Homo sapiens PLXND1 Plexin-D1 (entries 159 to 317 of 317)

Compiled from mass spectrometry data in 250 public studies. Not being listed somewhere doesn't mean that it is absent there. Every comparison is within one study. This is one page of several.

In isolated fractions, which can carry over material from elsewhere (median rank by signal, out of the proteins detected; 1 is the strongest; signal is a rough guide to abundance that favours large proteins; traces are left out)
- B-ALL cell lines, cell surface	#37 of 750 (1 study)
- RS4;11 cells, cell surface	#70 of 2600 (1 study)
- REH cells, cell surface	#75 of 2300 (1 study)
- HF-TERT fibroblasts, cell surface (Homo sapiens with human cytomegalovirus)	#70 of 1700 (1 study)
- pancreatic stellate cells, cell surface	#75 of 1800 (1 study)
- THP-1 cells, cell surface	#51 of 540 (1 study)
- BV-173 cells, cell surface	#110 of 2500 (1 study)
- PANC-1 cells, cell surface	#91 of 1400 (1 study)
- MIA PaCa-2 cells, cell surface	#96 of 1300 (1 study)
- CD14+ monocytes, cell surface	#61 of 500 (1 study)
- monocytes, cell surface	#66 of 500 (1 study)
- BEL-1 cells, cell surface	#160 of 2300 (1 study)
- iPSC-derived astrocytes, extracellular vesicles	#240 of 3600 (1 study)
- iPSC-derived astrocytes, extracellular vesicles (Homo sapiens with JC polyomavirus)	#270 of 3600 (1 study)
- monocyte-derived macrophages, cell surface	#160 of 890 (1 study)
- blood plasma, depleted of abundant proteins	#270 of 2200 (3 studies, 62 to 380)
- PANC-1 cells, extracellular vesicles	#310 of 2500 (1 study)
- bronchoalveolar lavage fluid, depleted of abundant proteins	#200 of 720 (1 study)
- plasma cells, cell surface	#460 of 3500 (1 study)
- cardiac progenitor cells, extracellular vesicles	#300 of 1300 (1 study)
- RPMI 8226 cells, cell surface	#530 of 2900 (2 studies, 410 to 640)
- HUVEC, extracellular matrix deposit	#460 of 1700 (1 study)
- angular gyrus, sarkosyl-insoluble fraction	#1000 of 7500 (1 study)
- KOPN-8 cells, cell surface	#620 of 2100 (1 study)
- SEM cells, cell surface	#660 of 2400 (1 study)
- cerebral cortex, microvessels	#1300 of 6100 (1 study)
- A549 cells, early endosomes (Homo sapiens with Influenza A virus)	#1500 of 7400 (1 study)
- glioblastoma cells, mitochondria-associated membranes	#1700 of 7500 (1 study)
- A549 cells, late endosomes (Homo sapiens with Influenza A virus)	#1700 of 7200 (1 study)
- fibroblasts, organelles	#1600 of 6700 (1 study)
- fibroblasts, organelles (Homo sapiens with Murine respirovirus)	#1700 of 6700 (1 study)

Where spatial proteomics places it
- plasma membrane	HFFF2 cells, fibroblasts, U2OS cells

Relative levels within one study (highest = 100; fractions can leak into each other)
- central nervous system cancer cell lines 100, autonomic ganglia cancer cell lines 87, bone cancer cell lines 83, endometrium cancer cell lines 61, down to prostate cancer cell lines 21
- HBMEC/ciB cells plasma membrane 100, HBMEC/ciB cells crude membranes 61, hCMEC/D3 cells plasma membrane 7, hCMEC/D3 cells crude membranes 6
- MCF7 cells 100, HCC70 cells 78, HCC1569 cells 68, HCC1187 cells 65, down to HCC1954 cells 26
- CAL-51 cells 100, MCF7 cells 66, MDA-MB-157 cells 61, HCC1419 cells 46, down to BT-20 cells 30
- SUM185PE cells 100, MDA-MB-453 cells 22, MDA-MB-231 cells 20, HCC1599 cells 14, down to BT-549 cells 9
- liver sinusoidal endothelial cells 100, Kupffer cells 10, hepatic stellate cells 10
- foreskin fibroblasts 100, embryoid bodies 59, embryonic stem cells 47
- SUP-B15 cells cell surface 100, TOM-1 cells cell surface 79, REH cells cell surface 67, RS4;11 cells cell surface 44, down to EBV B lymphoblastoid cells cell surface 1
- SUP-B15 cells 100, DND-41 cells 89, ALL-PO cells 79, NALL-1 cells 77, down to MOLT-16 cells 8
- KYSE-270 cells 100, COR-L24 cells 63, TT cells 9
- HUVEC 100, iPSC-derived endothelial cells 50, induced pluripotent stem cells 2
- fractions of blood plasma: depleted of abundant proteins 100
- fractions of MDA-MB-231 cells: large extracellular vesicles 100, small extracellular vesicles 77, blebbisomes 49, motile vesicles 28

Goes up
- CR-1-31-B (10 nM, 36 h) vs DMSO — human A375 melanoma cells — 2.8× (n=4)
- osteogenic induction for 14 days vs growth medium (day 0), mock control cells — human ASC/TERT1 adipose-derived mesenchymal stem cells carrying an empty vector — 3× (n=3)
- osteogenic induction for 14 days vs growth medium (day 0), control shRNA cells — human ASC/TERT1 adipose-derived mesenchymal stem cells carrying a control shRNA vector — 3.1× (n=3)
- adipogenic differentiation (14 days) vs undifferentiated — human bone marrow-derived mesenchymal stromal cells expanded in culture — 2.1× (n=5)
- development group (neonates and infants) vs children and adults — brain microvessels isolated from post-mortem human cortex — 1.6× (n=10)
- 1% O2 vs 20% O2 for 7 days — primary human coronary artery endothelial cells cultured for 7 days — 1.9× (n=5)
- Torin plus CK2 inhibitor vs Torin alone — cultured human cells (FamC set) — 1.4× (n=4)
- STM METTL3 inhibitor vs DMSO — secreted proteins in conditioned medium of cultured human cells — 1.3× (n=4)
- STM METTL3 inhibitor vs DMSO — cultured human cells — 1.6× (n=4)
- conversion into adipocyte-like cells vs non-converted fibroblasts — normal human dermal fibroblasts cultured in vitro — 2.1× (n=6)
- embryoid bodies vs iPSCs — embryoid bodies differentiated from human hi12 iPSCs vs human hi12 induced pluripotent stem cells — 1.6× (n=3)
- embryoid body differentiation vs undifferentiated stem cells — embryoid bodies differentiated from human H9 embryonic stem cells vs human H9 embryonic stem cells — 1.4× (n=3)
- 5 µM FRB44 vs untreated — patient-derived GNS166 glioma stem cells cultured as adherent neural stem cell cultures — 1.5× (n=4)
- auxin-induced UPF1 depletion (12 h) vs DMSO — human HCT116 cells with auxin-inducible degron-tagged UPF1 — 1.5× (n=3)
- MG132 (from 2 h after infection) vs no MG132, in vaccinia virus infection at 12 h — human HFFF-TERT fibroblasts — 1.4× (n=3)
- CD44 siRNA knockdown vs control — human Hs578T breast cancer cells — 1.4× (n=3)
- induced hepatocytes vs iPSCs, both control — induced hepatocytes differentiated from human iPSCs in culture vs human induced pluripotent stem cells — 2.6× (n=5)
- day 1 vs day 0 of neuronal differentiation — H9 human embryonic stem cells differentiating into induced neurons by NGN2 induction — 1.5× (n=2)
- day 2 vs day 0 of neuronal differentiation — H9 human embryonic stem cells differentiating into induced neurons by NGN2 induction — 2.6× (n=2)
- day 4 vs day 0 of neuronal differentiation — H9 human embryonic stem cells differentiating into induced neurons by NGN2 induction — 2.9× (n=2)
- day 6 vs day 0 of neuronal differentiation — H9 human embryonic stem cells differentiating into induced neurons by NGN2 induction — 2.4× (n=2); this study has 3 more such comparisons
- pro-fibrotic conditions (no bFGF, higher seeding density) vs control (bFGF) — decellularized extracellular matrix deposited by iPSC-derived cardiac fibroblasts — 2.3× (n=3)
- iPSC-derived endothelial cells (day 21) vs undifferentiated iPSCs — human iPSC-derived endothelial cells vs human induced pluripotent stem cells — 21× (n=3)
- day 3 of neuronal differentiation vs undifferentiated iPSCs — human KOLF2.1J iPSCs differentiated into neurons in culture — 5× (n=5)
- day 3 vs day 0 of doxycycline-induced NGN3 differentiation — human NGN3-inducible iPSC-derived neurons (NGN3m line) differentiated in culture — quantified only in Day 3 (n=3)
- day 5 vs day 0 of doxycycline-induced NGN3 differentiation — human NGN3-inducible iPSC-derived neurons (NGN3m line) differentiated in culture — quantified only in Day 5 (n=3)
- day 17 of differentiation vs day 0 iPSCs — human Ff-I01 iPSCs differentiated into hepatocyte-like cells in 2D culture — 3.3× (n=2)
- chronic BRAF-inhibitor resistant vs parental, both DMSO-treated — human K029A melanoma cells — 2.3× (n=3)
- hepatocellular carcinoma tumor vs adjacent non-tumor tissue — liver tissue from patients with hepatocellular carcinoma — 1.7× (n=124)
- MALAT1 knockdown vs negative control — human LM3 hepatocellular carcinoma cells — 2.3× (n=3)
- CL1-5 cell line vs CL1-0 cell line — membrane proteins from human lung adenocarcinoma cell lines — 5.7× (n=3)
- TGFb vs serum-free medium alone — human LX2 hepatic stellate cells — 1.8× (n=3)
- PLXNB2 siRNA knockdown vs control siRNA, both as clusters — human MDA-MB-231 breast cancer cells — 1.9× (n=3)
- palbociclib (7 days) vs DMSO, in serum-containing medium — human MDA-MB-231 breast cancer cells — 2.4× (n=2)
- palbociclib (7 days) vs DMSO, serum-free medium for the last 24 h — human MDA-MB-231 breast cancer cells — 1.5× (n=3)
- day 2 vs day 0 of adipogenic induction, no inhibitor — human mesenchymal stem cells during induced adipogenic differentiation — 3.3× (n=3)
- CAF-induced MDSC vs immature dendritic cells — monocyte-derived myeloid cells from healthy human blood donors — 2.7× (n=3)
- EZH2 inhibitor vs DMSO — human OCI-Ly18 diffuse large B cell lymphoma cells — 3.9× (n=4)
- DOT1L inhibitor plus EZH2 inhibitor vs DMSO — human OCI-Ly18 diffuse large B cell lymphoma cells — 4.9× (n=4)
- day 3 vs day 0 of neuronal induction, 2D culture — human ReNcell neural stem cells differentiated into neurons — 1.4× (n=2)
- 500 nM decitabine vs untreated — human SKOV3-IP1 ovarian cancer cells — quantified only in decitabine (n=3)
- EZH2 inhibitor vs DMSO — human SU-DHL-6 diffuse large B cell lymphoma cells — 2× (n=4)
- DOT1L inhibitor plus EZH2 inhibitor vs DMSO — human SU-DHL-6 diffuse large B cell lymphoma cells — 2.3× (n=4)
- SW620 vs SW480 cells — human SW620 colorectal adenocarcinoma cells vs human SW480 colorectal adenocarcinoma cells — 1.9× (n=3)
- day 60 vs day 40 — intact dorsal forebrain-enriched telencephalic organoids grown from human H9 embryonic stem cells — 1.8× (n=3)
- PMA-differentiated M0 macrophages vs undifferentiated THP-1 monocytes — PMA-differentiated human THP-1 macrophages vs human THP-1 cells — 2.1× (n=3)
- CKD stage 5 vs healthy controls — urine of adult people — 2.4× (n=6)
- CKD stage 5 vs CKD stage 1 — urine of adult people — 2.3× (n=9)

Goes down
- SARS-CoV-2 infection vs mock — primary human brain astrocytes cultured from healthy cortical tissue — 1.6× (n=3)
- HIV-1 and SARS-CoV-2 co-infection vs mock — primary human brain astrocytes cultured from healthy cortical tissue — 1.4× (n=3)
- triple-negative breast tumor vs matched adjacent non-tumor tissue — surgically resected breast tissue from patients with triple-negative breast cancer — 1.8× (n=9)
- omipalisib vs DMSO — CT5-3hTERT cancer-associated fibroblast spheroids — 2.5× (n=3)
- miR-34a vs negative control siRNA — human HEK293T cells — 1.3× (n=5)
- HCMV infection (48 h) vs mock, in wild-type cells — human HFF-1 foreskin fibroblasts — 1.8× (n=4)
- HCMV infection (72 h) vs mock, in wild-type cells — human HFF-1 foreskin fibroblasts — 1.9× (n=4)
- HCMV infection (48 h) vs mock, in ZAP knockout cells — human HFF-1 foreskin fibroblasts — 1.7× (n=4)
- HCMV infection (72 h) vs mock, in ZAP knockout cells — human HFF-1 foreskin fibroblasts — 1.8× (n=4)
- vaccinia virus infection (18 h) vs mock — human HFFF-TERT fibroblasts, cell-surface glycoprotein enrichment — 1.4× (n=2)
- MERS-CoV infection (24 h) vs mock — human Huh7 hepatoma cells — 1.5× (n=3)
- Inflachromene (5 days) vs untreated — proliferative early-passage human IMR90 lung fibroblasts — 1.9× (n=3)
- iPSC 201B7 vs parental dermal fibroblasts — human induced pluripotent stem cells 201B7 vs human dermal fibroblasts HDF1388 in culture — 4.1× (n=3)
- day 14 of neuronal differentiation vs undifferentiated iPSCs — human KOLF2.1J iPSCs differentiated into neurons in culture — 1.5× (n=5)
- day 4 of differentiation vs day 0 iPSCs — human Ff-I01 iPSCs differentiated into hepatocyte-like cells in 2D culture — 2.5× (n=2)
- day 7 of differentiation vs day 0 iPSCs — human Ff-I01 iPSCs differentiated into hepatocyte-like cells in 2D culture — 2.6× (n=3)
- day 9 of differentiation vs day 0 iPSCs — human Ff-I01 iPSCs differentiated into hepatocyte-like cells in 2D culture — 2.3× (n=3)
- day 11 of differentiation vs day 0 iPSCs — human Ff-I01 iPSCs differentiated into hepatocyte-like cells in 2D culture — 1.8× (n=3)
- lung tumor vs normal tumor-adjacent tissue — lung tissue of non-small cell lung cancer patients — 1.7× (n=25)
- stimulation (anti-CD3/CD28, IL-12, IL-18, 18 h) vs IL-2 only — IL-2 expanded human MAIT cells isolated from blood and cultured — 1.6× (n=4)
- STARD7 shRNA knockdown vs control shRNA — human MCF7 breast cancer cells — 2.1× (n=3)
- crenolanib plus HPI-1 combination vs DMSO control — human MOLM-14 acute myeloid leukemia cells — 1.7× (n=3)
- 100 nM crenolanib vs DMSO control — extracellular vesicles secreted by human MOLM-14 acute myeloid leukemia cells — 1.7× (n=3)
- 10 nM crenolanib plus 50 nM HPI-1 vs DMSO control — extracellular vesicles secreted by human MOLM-14 acute myeloid leukemia cells — 1.6× (n=3)
- interferon gamma (M1 polarisation) vs M-CSF-only control — surface proteins of human monocyte-derived macrophages differentiated in culture from CD14+ blood monocytes — 3.4× (n=2)
- interleukin-4 (M2a polarisation) vs M-CSF-only control — surface proteins of human monocyte-derived macrophages differentiated in culture from CD14+ blood monocytes — 2.9× (n=2)
- 500 nM brequinar (7 days) vs DMSO — human PaTu-8902 pancreatic cancer cells — 1.5× (n=3)
- 5 uM brequinar (7 days) vs DMSO — human PaTu-8902 pancreatic cancer cells — 2.8× (n=3)
- rosiglitazone vs DMSO (4 days) — in vitro differentiated human SGBS adipocytes — 2.4× (n=4)
- 10 µM TBBPA vs DMSO (4 days) — in vitro differentiated human SGBS adipocytes — 1.8× (n=4)
- 10 µM TBBPS vs DMSO (4 days) — in vitro differentiated human SGBS adipocytes — 2.3× (n=4)
- 10 µM TCBPS vs DMSO (4 days) — in vitro differentiated human SGBS adipocytes — 2× (n=4); this study has 5 more such comparisons
- differentiation for 10 days vs undifferentiated, wild type — human SH-SY5Y neuroblastoma cells — quantified only in WT undifferentiated (n=3)
- MVA infection with cytosine arabinoside (12 h) vs mock-infected (12 h) — PMA-differentiated human THP-1 macrophages — 1.3× (n=2)
- heat-inactivated MVA (12 h) vs mock-infected (12 h) — PMA-differentiated human THP-1 macrophages — 1.4× (n=2)
- temozolomide for 6 days vs untreated — human U251 glioblastoma cells under continuous temozolomide treatment — 2.1× (n=5)
- temozolomide for 10 days vs untreated — human U251 glioblastoma cells under continuous temozolomide treatment — 1.8× (n=5)
- temozolomide for 21 days vs untreated — human U251 glioblastoma cells under continuous temozolomide treatment — 1.6× (n=5)
- reconditioning with whole blood vs decellularized — tissue-engineered human veins — 1.6× (n=15)

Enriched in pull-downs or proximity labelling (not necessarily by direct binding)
- HA-calnexin pull-down vs HA tag alone, mock-infected — anti-HA pull-downs from human A549 cells constitutively expressing HA-tagged proteins — quantified only in CNX mock (n=4)
- anti-PD-L1 proximity biotinylation pull-down vs IgG1 isotype control — streptavidin pull-downs of surface proximity-biotinylated proteins from human BLM melanoma cells — 3.7× (n=3)
- biotinylated glycoproteins vs non-biotinylated background, parental cells — cell surface of human 293T cells — 75× (n=4)
- biotinylated glycoproteins vs non-biotinylated background, TECPR2 mutant cells — cell surface of human 293T cells — 290× (n=4)
- mEGFP-SEC22B pull-down vs mEGFP alone pull-down — GFP-Trap pull-downs from lentivirally transduced human HUVECs — 63× (n=3)

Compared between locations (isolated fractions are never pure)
- primary adipocytes vs stromal vascular fraction — Homo sapiens — 1.7× lower (n=7)
- density fraction 8 vs fraction 1 — extracellular vesicles isolated by density gradient from postmortem brain tissue of individuals with Alzheimer's disease — 6.2× lower (n=5)
- milk fat globule membrane fraction vs intact milk fat globules — washed milk fat globules from human breast milk — 7.9× higher (n=12)
- P1 subpopulation vs unfractionated bulk sEVs — Homo sapiens cardiac progenitor cells extracellular vesicles — 6.1× higher (n=4)
- P1 vs P2 subpopulation — small extracellular vesicles from human cardiac progenitor cell cultures, SEC-separated — 9.3× higher (n=4)
- membrane/organelle fraction vs cytosol, resting cells — Homo sapiens CD4+ T cells — 1.9× higher (n=3)
- isolated cerebral vessels vs bulk cortical tissue — cortical brain tissue of healthy adult humans — 3.2× higher (n=4)
- foreskin fibroblasts vs H9 embryonic stem cells — Homo sapiens — 2.1× higher (n=3)
- foreskin fibroblasts vs HS980 embryonic stem cells — Homo sapiens — 2.1× higher (n=3)
- plasma membrane vs crude membrane in HBMEC/ciB cells — Homo sapiens HBMEC/ciB cells — 1.6× higher (n=3)
- HBMEC/ciB vs hCMEC/D3 plasma membrane — Homo sapiens plasma membrane — 14× higher (n=3)
- immortalized HCMEC/D3 cells vs primary HBMVEC — Homo sapiens — 8.2× lower (n=3)
- hepatic stellate cells vs hepatocytes — Homo sapiens — quantified only in Stellate cells (n=3)
- HUVECs vs iPSCs — Homo sapiens — 40× higher (n=3)
- MoVes vs small EVs — extracellular vesicles from human MDA-MB-231 breast cancer cells — 2.5× lower (n=3)
- RS4;11 B-ALL cells vs EBV B lymphoblastoid cells — Homo sapiens cell surface — 390× higher (n=3)
- small extracellular vesicles vs cell lysate — human SW480 colorectal cancer cells — quantified only in SW480 sEV (n=3)
- large extracellular vesicles vs cell lysate — human SW480 colorectal cancer cells — quantified only in SW480 lEV (n=3)
- small extracellular vesicles vs cell lysate — human SW620 colorectal cancer cells — quantified only in SW620 sEV (n=3)
- large extracellular vesicles vs cell lysate — human SW620 colorectal cancer cells — quantified only in SW620 lEV (n=3)
- small membrane-bound remnants vs cell lysate — human SW620 colorectal cancer cells — quantified only in SW620 sMB-R (n=3)
- extracellular vesicles vs whole cell lysate — Homo sapiens trophectoderm stem cells — quantified only in EVs (n=6)